== Arabidopsis thaliana SEC221 (25.3 kDa vesicle transport protein SEC22-1) ==

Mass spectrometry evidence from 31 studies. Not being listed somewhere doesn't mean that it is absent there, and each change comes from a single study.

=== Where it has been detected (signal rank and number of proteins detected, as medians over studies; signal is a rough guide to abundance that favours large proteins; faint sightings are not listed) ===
* cell suspension culture	#1200 of 4800 (1 study)
* seed	#2600 of 7800 (1 study)
* whole plant	#2100 of 4600 (5 studies, 1800 to 3300)
* root	#2600 of 7100 (4 studies, 1500 to 5000)
* shoot	#2200 of 5200 (4 studies, 2200 to 3300)
* cultured cells	#1800 of 3500 (3 studies, 1100 to 2900)
* seedling	#2400 of 5200 (8 studies, middle half 1500 to 2700)
* leaf	#2400 of 3700 (3 studies, 1100 to 2400)
* mature pollen	#2500 of 3700 (1 study)

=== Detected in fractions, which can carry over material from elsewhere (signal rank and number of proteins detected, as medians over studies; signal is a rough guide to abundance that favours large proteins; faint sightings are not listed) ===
* seed, monosomes	#910 of 6300 (1 study)
* root, plasma membrane	#1100 of 4800 (1 study)
* chloroplasts	#1100 of 3700 (1 study)
* seed, polysomes	#1400 of 5300 (1 study)
* cell suspension culture, soluble fraction	#1600 of 6000 (1 study)

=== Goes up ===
* pNHP1 line vs wild type [leaves of 28-day-old Arabidopsis thaliana plants]: 1.6-fold (n=3)
* nitrogen starvation vs control with nitrogen, in atg8 nine-gene mutant [Arabidopsis thaliana plants]: 1.5-fold (n=4)